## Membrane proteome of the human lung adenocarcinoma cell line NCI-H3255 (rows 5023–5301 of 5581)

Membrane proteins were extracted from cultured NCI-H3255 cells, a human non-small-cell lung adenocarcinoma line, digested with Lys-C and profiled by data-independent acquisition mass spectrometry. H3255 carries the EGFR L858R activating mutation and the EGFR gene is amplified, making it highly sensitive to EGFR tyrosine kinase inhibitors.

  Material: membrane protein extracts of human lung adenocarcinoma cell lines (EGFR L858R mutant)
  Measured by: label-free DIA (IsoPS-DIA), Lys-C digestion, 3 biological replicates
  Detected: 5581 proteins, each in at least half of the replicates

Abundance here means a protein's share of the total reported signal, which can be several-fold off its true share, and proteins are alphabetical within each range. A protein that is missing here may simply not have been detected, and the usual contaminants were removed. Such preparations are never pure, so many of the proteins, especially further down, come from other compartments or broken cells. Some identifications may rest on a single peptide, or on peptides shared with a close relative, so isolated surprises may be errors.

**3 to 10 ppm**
Symbol	Accession	Name
ACADS	P16219	Short-chain specific acyl-CoA dehydrogenase, mitochondrial
ADCK2	Q7Z695	Uncharacterized aarF domain-containing protein kinase 2
AKAP8L	Q9ULX6	A-kinase anchor protein 8-like
AKAP9	Q99996	A-kinase anchor protein 9
ANAPC1	Q9H1A4	Anaphase-promoting complex subunit 1
ANGEL1	Q9UNK9	Protein angel homolog 1
ANGPTL3	Q9Y5C1	Angiopoietin-related protein 3
ANKMY2	Q8IV38	Ankyrin repeat and MYND domain-containing protein 2
ARGLU1	Q9NWB6	Arginine and glutamate-rich protein 1
ARHGAP18	Q8N392	Rho GTPase-activating protein 18
ARHGAP32	A7KAX9	Rho GTPase-activating protein 32
ARMC2	Q8NEN0	Armadillo repeat-containing protein 2
ARMC8	Q8IUR7	Armadillo repeat-containing protein 8
ASAP1	Q9ULH1	Arf-GAP with SH3 domain, ANK repeat and PH domain-containing protein 1
ATOSA	Q32MH5	Atos homolog protein A
ATP10D	Q9P241	Phospholipid-transporting ATPase VD
ATP6V1G1	O75348	V-type proton ATPase subunit G 1
BAIAP3	O94812	BAI1-associated protein 3
BICD1	Q96G01	Protein bicaudal D homolog 1
BNIP2	Q12982	BCL2/adenovirus E1B 19 kDa protein-interacting protein 2
BOP1	Q14137	Ribosome biogenesis protein BOP1
BTN3A1	O00481	Butyrophilin subfamily 3 member A1
BYSL	Q13895	Bystin
C17orf99	Q6UX52	Protein IL-40
CACNA2D1	P54289	Voltage-dependent calcium channel subunit alpha-2/delta-1
CAVIN2	O95810	Caveolae-associated protein 2
CCDC137	Q6PK04	Coiled-coil domain-containing protein 137
CCDC80	Q76M96	Coiled-coil domain-containing protein 80
CD22	P20273	B-cell receptor CD22
CDC42BPG	Q6DT37	Serine/threonine-protein kinase MRCK gamma
CDC5L	Q99459	Cell division cycle 5-like protein
CDCA3	Q99618	Cell division cycle-associated protein 3
CDYL	Q9Y232	Chromodomain Y-like protein
CEBPZOS	A8MTT3	Protein CEBPZOS
CENPB	P07199	Major centromere autoantigen B
CERT1	Q9Y5P4	Ceramide transfer protein
CETN2	P41208	Centrin-2
CHCHD1	Q96BP2	Small ribosomal subunit protein mS37
CIAO2A	Q9H5X1	Cytosolic iron-sulfur assembly component 2A
CIP2A	Q8TCG1	Protein CIP2A
CNOT4	O95628	CCR4-NOT transcription complex subunit 4
CYBA	P13498	Cytochrome b-245 light chain
CYP24A1	Q07973	1,25-dihydroxyvitamin D(3) 24-hydroxylase, mitochondrial
DCTN2	Q13561	Dynactin subunit 2
DCTN5	Q9BTE1	Dynactin subunit 5
DDX49	Q9Y6V7	Probable ATP-dependent RNA helicase DDX49
DHX8	Q14562	ATP-dependent RNA helicase DHX8
DNAJB4	Q9UDY4	DnaJ homolog subfamily B member 4
DNAJC7	Q99615	DnaJ homolog subfamily C member 7
DNPEP	Q9ULA0	Aspartyl aminopeptidase
DOCK6	Q96HP0	Dedicator of cytokinesis protein 6
DOLK	Q9UPQ8	Dolichol kinase
DOLPP1	Q86YN1	Dolichyldiphosphatase 1
DSTYK	Q6XUX3	Dual serine/threonine and tyrosine protein kinase
EHBP1	Q8NDI1	EH domain-binding protein 1
EIF2D	P41214	Eukaryotic translation initiation factor 2D
EMC8	O43402	ER membrane protein complex subunit 8
EPHA3	P29320	Ephrin type-A receptor 3
EYA3	Q99504	Protein phosphatase EYA3
FAAH2	Q6GMR7	Fatty-acid amide hydrolase 2
FAR2	Q96K12	Fatty acyl-CoA reductase 2
FARS2	O95363	Phenylalanine--tRNA ligase, mitochondrial
FXR2	P51116	RNA-binding protein FXR2
GALNT16	Q8N428	Polypeptide N-acetylgalactosaminyltransferase 16
GDPD5	Q8WTR4	Glycerophosphodiester phosphodiesterase domain-containing protein 5
GMCL1	Q96IK5	Germ cell-less protein-like 1
GNE	Q9Y223	Bifunctional UDP-N-acetylglucosamine 2-epimerase/N-acetylmannosamine kinase
GOLGA3	Q08378	Golgin subfamily A member 3
GPR161	Q8N6U8	G-protein coupled receptor 161
GSTCD	Q8NEC7	Glutathione S-transferase C-terminal domain-containing protein
GTPBP8	Q8N3Z3	GTP-binding protein 8
GUCY1B1	Q02153	Guanylate cyclase soluble subunit beta-1
HMGB2	P26583	High mobility group protein B2
HMGN1	P05114	Non-histone chromosomal protein HMG-14
HMMR	O75330	Hyaluronan mediated motility receptor
HPF1	Q9NWY4	Histone PARylation factor 1
HPS5	Q9UPZ3	BLOC-2 complex member HPS5
HS1BP3	Q53T59	HCLS1-binding protein 3
HSPG2	P98160	Basement membrane-specific heparan sulfate proteoglycan core protein
IFIT1	P09914	Antiviral innate immune response effector IFIT1
IGSF1	Q8N6C5	Immunoglobulin superfamily member 1
INO80	Q9ULG1	Chromatin-remodeling ATPase INO80
INPP4B	O15327	Inositol polyphosphate 4-phosphatase type II
INTS13	Q9NVM9	Integrator complex subunit 13
INTS15	Q96N11	Integrator complex subunit 15
LAD1	O00515	Ladinin-1
LUC7L	Q9NQ29	Putative RNA-binding protein Luc7-like 1
LUC7L3	O95232	Luc7-like protein 3
LY6D	Q14210	Lymphocyte antigen 6D
LZTS2	Q9BRK4	Leucine zipper putative tumor suppressor 2
MAP1A	P78559	Microtubule-associated protein 1A
MAP1S	Q66K74	Microtubule-associated protein 1S
MAP7D1	Q3KQU3	MAP7 domain-containing protein 1
MILR1	Q7Z6M3	Allergin-1
MORC2	Q9Y6X9	ATPase MORC2
MPPE1	Q53F39	Metallophosphoesterase 1
MRPL17	Q9NRX2	Large ribosomal subunit protein bL17m
MRPL27	Q9P0M9	Large ribosomal subunit protein bL27m
MRPS23	Q9Y3D9	Small ribosomal subunit protein mS23
MRPS24	Q96EL2	Small ribosomal subunit protein uS3m
MRPS26	Q9BYN8	Small ribosomal subunit protein mS26
MTRES1	Q9P0P8	Mitochondrial transcription rescue factor 1
MYO19	Q96H55	Unconventional myosin-XIX
NAAA	Q02083	N-acylethanolamine-hydrolyzing acid amidase
NARS2	Q96I59	Asparaginyl-tRNA synthetase
NCKIPSD	Q9NZQ3	NCK-interacting protein with SH3 domain
NDUFAF6	Q330K2	NADH dehydrogenase (ubiquinone) complex I, assembly factor 6
NDUFV2	P19404	NADH dehydrogenase [ubiquinone] flavoprotein 2, mitochondrial
NELFA	Q9H3P2	Negative elongation factor A
NELL2	Q99435	Protein kinase C-binding protein NELL2
NFATC2IP	Q8NCF5	NFATC2-interacting protein
NGDN	Q8NEJ9	Neuroguidin
NIPA1	Q7RTP0	Magnesium transporter NIPA1
NKTR	P30414	NK-tumor recognition protein
NOL9	Q5SY16	Polynucleotide 5'-hydroxyl-kinase NOL9
NSA2	O95478	Ribosome biogenesis protein NSA2 homolog
NSUN5P2	Q63ZY6	Putative methyltransferase NSUN5C
NUP214	P35658	Nuclear pore complex protein Nup214
OSBPL10	Q9BXB5	Oxysterol-binding protein-related protein 10
OXSM	Q9NWU1	3-oxoacyl-[acyl-carrier-protein] synthase, mitochondrial
P3H4	Q92791	Endoplasmic reticulum protein SC65
PARS2	Q7L3T8	Probable proline--tRNA ligase, mitochondrial
PCDH9	Q9HC56	Protocadherin-9
PCF11	O94913	Pre-mRNA cleavage complex 2 protein Pcf11
PCYOX1L	Q8NBM8	Prenylcysteine oxidase 1-like
PHF3	Q92576	PHD finger protein 3
PLA2G4C	Q9UP65	Cytosolic phospholipase A2 gamma
PLCD1	P51178	1-phosphatidylinositol 4,5-bisphosphate phosphodiesterase delta-1
PLEKHG1	Q9ULL1	Pleckstrin homology domain-containing family G member 1
PPIL2	Q13356	RING-type E3 ubiquitin-protein ligase PPIL2
PPP3CA	Q08209	Protein phosphatase 3 catalytic subunit alpha
PRKAG2	Q9UGJ0	5'-AMP-activated protein kinase subunit gamma-2
PRKCE	Q02156	Protein kinase C epsilon type
PRKCZ	Q05513	Protein kinase C zeta type
PTPRB	P23467	Receptor-type tyrosine-protein phosphatase beta
QSER1	Q2KHR3	Glutamine and serine-rich protein 1
RABIF	P47224	Guanine nucleotide exchange factor MSS4
RAP1GAP	P47736	Rap1 GTPase-activating protein 1
RFNG	Q9Y644	Beta-1,3-N-acetylglucosaminyltransferase radical fringe
RIPK4	P57078	Receptor-interacting serine/threonine-protein kinase 4
RNASEH1	O60930	Ribonuclease H1
RNF217	Q8TC41	E3 ubiquitin-protein ligase RNF217
RPA2	P15927	Replication protein A 32 kDa subunit
RTN4IP1	Q8WWV3	NAD(P)H oxidoreductase RTN4IP1, mitochondrial
RUFY2	Q8WXA3	RUN and FYVE domain-containing protein 2
S100A4	P26447	Protein S100-A4
SARNP	P82979	SAP domain-containing ribonucleoprotein
SCRN1	Q12765	Secernin-1
SELENOH	Q8IZQ5	Selenoprotein H
SEMA3E	O15041	Semaphorin-3E
SEPTIN6	Q14141	Septin-6
SESTD1	Q86VW0	SEC14 domain and spectrin repeat-containing protein 1
SF1	Q15637	Splicing factor 1
SFXN5	Q8TD22	Sideroflexin-5
SH2D4A	Q9H788	SH2 domain-containing protein 4A
SLC25A52/SLC25A51	Q3SY17	Mitochondrial nicotinamide adenine dinucleotide transporter SLC25A52
SLCO4C1	Q6ZQN7	Solute carrier organic anion transporter family member 4C1
SMAD2	Q15796	Mothers against decapentaplegic homolog 2
SMURF1	Q9HCE7	E3 ubiquitin-protein ligase SMURF1
SPEN	Q96T58	Msx2-interacting protein
SPIRE1	Q08AE8	Protein spire homolog 1
SREK1	Q8WXA9	Splicing regulatory glutamine/lysine-rich protein 1
SRSF4	Q08170	Serine/arginine-rich splicing factor 4
SSBP2/SSBP4/SSBP3	P81877	Single-stranded DNA-binding protein 2
STAT6	P42226	Signal transducer and activator of transcription 6
STAU2	Q9NUL3	Double-stranded RNA-binding protein Staufen homolog 2
STRN	O43815	Striatin
SULT1A3/SULT1A4	P0DMM9	Sulfotransferase 1A3
TBC1D2	Q9BYX2	TBC1 domain family member 2A
TBXAS1	P24557	Thromboxane-A synthase
TGFB2	P61812	Transforming growth factor beta-2 proprotein
THOP1	P52888	Thimet oligopeptidase
TLR6	Q9Y2C9	Toll-like receptor 6
TMEM123	Q8N131	Porimin
TMEM134	Q9H6X4	Transmembrane protein 134
TMLHE	Q9NVH6	Trimethyllysine dioxygenase, mitochondrial
TPM1	P09493	Tropomyosin alpha-1 chain
TRPV4	Q9HBA0	Transient receptor potential cation channel subfamily V member 4
TRUB1	Q8WWH5	Pseudouridylate synthase TRUB1
TSNAX	Q99598	Translin-associated protein X
TXN2	Q99757	Thioredoxin, mitochondrial
TYK2	P29597	Non-receptor tyrosine-protein kinase TYK2
UBASH3A	P57075	Ubiquitin-associated and SH3 domain-containing protein A
UBASH3B	Q8TF42	Ubiquitin-associated and SH3 domain-containing protein B
UHRF1	Q96T88	E3 ubiquitin-protein ligase UHRF1
USP43	Q70EL4	Ubiquitin carboxyl-terminal hydrolase 43
UTP18	Q9Y5J1	U3 small nucleolar RNA-associated protein 18 homolog
UTP25	Q68CQ4	U3 small nucleolar RNA-associated protein 25 homolog
UTP3	Q9NQZ2	Something about silencing protein 10
YTHDC1	Q96MU7	YTH domain-containing protein 1
ZNF185	O15231	Zinc finger protein 185

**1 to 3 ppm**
Gene	Accession	Description
ABLIM1	O14639	Actin-binding LIM protein 1
ACAP2	Q15057	Arf-GAP with coiled-coil, ANK repeat and PH domain-containing protein 2
ACSF3	Q4G176	Malonate--CoA ligase ACSF3, mitochondrial
AKAP5	P24588	A-kinase anchor protein 5
BAZ2A	Q9UIF9	Bromodomain adjacent to zinc finger domain protein 2A
BECN1	Q14457	Beclin-1
C1orf198	Q9H425	Uncharacterized protein C1orf198
CASP2	P42575	Caspase-2
CDC123	O75794	Translation initiation factor eIF2 assembly protein
CDK5RAP1	Q96SZ6	Mitochondrial tRNA methylthiotransferase CDK5RAP1
CERCAM	Q5T4B2	Inactive glycosyltransferase 25 family member 3
CNPY2	Q9Y2B0	Protein canopy homolog 2
DGAT1	O75907	Diacylglycerol O-acyltransferase 1
DIPK1B	Q5VUD6	Divergent protein kinase domain 1B
ENDOG	Q14249	Endonuclease G, mitochondrial
ESPL1	Q14674	Separin
EVA1C	P58658	Protein eva-1 homolog C
EXOSC9	Q06265	Exosome complex component RRP45
FABP5	Q01469	Fatty acid-binding protein 5
FAHD2B/FAHD2A	Q6P2I3	Oxaloacetate tautomerase FAHD2B, mitochondrial
FBXO3	Q9UK99	F-box only protein 3
GRSF1	Q12849	G-rich sequence factor 1
INTS6	Q9UL03	Integrator complex subunit 6
ITPRIPL2	Q3MIP1	Inositol 1,4,5-trisphosphate receptor-interacting protein-like 2
JOSD1	Q15040	Josephin-1
KIAA0319	Q5VV43	Dyslexia-associated protein KIAA0319
LYRM1	O43325	LYR motif-containing protein 1
MB21D2	Q8IYB1	Nucleotidyltransferase MB21D2
METTL17	Q9H7H0	Ribosome assembly protein METTL17, mitochondrial
MGME1	Q9BQP7	Mitochondrial genome maintenance exonuclease 1
MISP	Q8IVT2	Mitotic interactor and substrate of PLK1
MORF4L2	Q15014	Mortality factor 4-like protein 2
MOV10	Q9HCE1	Helicase MOV-10
MRPL58	Q14197	Large ribosomal subunit protein mL62
MRPS12	O15235	Small ribosomal subunit protein uS12m
MTFMT	Q96DP5	Methionyl-tRNA formyltransferase, mitochondrial
MYLK	Q15746	Myosin light chain kinase, smooth muscle
NBEAL1	Q6ZS30	Neurobeachin-like protein 1
NBN	O60934	Nibrin
NEPRO	Q6NW34	Nucleolus and neural progenitor protein
NGEF	Q8N5V2	Ephexin-1
NIPSNAP1	Q9BPW8	Protein NipSnap homolog 1
NIPSNAP3A	Q9UFN0	Protein NipSnap homolog 3A
NOS1AP	O75052	Carboxyl-terminal PDZ ligand of neuronal nitric oxide synthase protein
NT5DC3	Q86UY8	5'-nucleotidase domain-containing protein 3
OSBP2	Q969R2	Oxysterol-binding protein 2
PCDH1	Q08174	Protocadherin-1
PCIF1	Q9H4Z3	mRNA (2'-O-methyladenosine-N(6)-)-methyltransferase
PDCL3	Q9H2J4	Phosducin-like protein 3
PDK3	Q15120	[Pyruvate dehydrogenase (acetyl-transferring)] kinase isozyme 3, mitochondrial
PDPR	Q8NCN5	Pyruvate dehydrogenase phosphatase regulatory subunit, mitochondrial
PEX11A	O75192	Peroxisomal membrane protein 11A
PLBD2	Q8NHP8	Putative phospholipase B-like 2
PLIN3	O60664	Perilipin-3
POC5	Q8NA72	Centrosomal protein POC5
POGLUT2	Q6UW63	Protein O-glucosyltransferase 2
POLR3B	Q9NW08	DNA-directed RNA polymerase III subunit RPC2
PPIL3	Q9H2H8	Peptidyl-prolyl cis-trans isomerase-like 3
PPP1R18	Q6NYC8	Phostensin
PRKRA	O75569	Interferon-inducible double-stranded RNA-dependent protein kinase activator A
PTPRU	Q92729	Receptor-type tyrosine-protein phosphatase U
PWP1	Q13610	Periodic tryptophan protein 1 homolog
PYM1	Q9BRP8	Partner of Y14 and mago
RIOX2	Q8IUF8	Ribosomal oxygenase 2
SCARA3	Q6AZY7	Scavenger receptor class A member 3
SEPTIN8	Q92599	Septin-8
SF3B4	Q15427	Splicing factor 3B subunit 4
SHCBP1	Q8NEM2	SHC SH2 domain-binding protein 1
SLC2A5	P22732	Solute carrier family 2, facilitated glucose transporter member 5
SLITRK5	O94991	SLIT and NTRK-like protein 5
SMAD3	P84022	Mothers against decapentaplegic homolog 3
SMARCAL1	Q9NZC9	SWI/SNF-related matrix-associated actin-dependent regulator of chromatin subfamily A-like protein 1
SMG6	Q86US8	Telomerase-binding protein EST1A
SRD5A1	P18405	3-oxo-5-alpha-steroid 4-dehydrogenase 1
TAF1/TAF1L	P21675	Transcription initiation factor TFIID subunit 1
TAFAZZIN	Q16635	Tafazzin
TCTN3	Q6NUS6	Tectonic-3
TIMELESS	Q9UNS1	Protein timeless homolog
TIMP2	P16035	Metalloproteinase inhibitor 2
TLE1	Q04724	Transducin-like enhancer protein 1
TNS1	Q9HBL0	Tensin-1
TUBGCP5	Q96RT8	Gamma-tubulin complex component 5
USP29	Q9HBJ7	Ubiquitin carboxyl-terminal hydrolase 29
USP6NL	Q92738	USP6 N-terminal-like protein
UTP14A	Q9BVJ6	U3 small nucleolar RNA-associated protein 14 homolog A
UTP6	Q9NYH9	U3 small nucleolar RNA-associated protein 6 homolog
VARS2	Q5ST30	Valine--tRNA ligase, mitochondrial
ZBTB8OS	Q8IWT0	Protein archease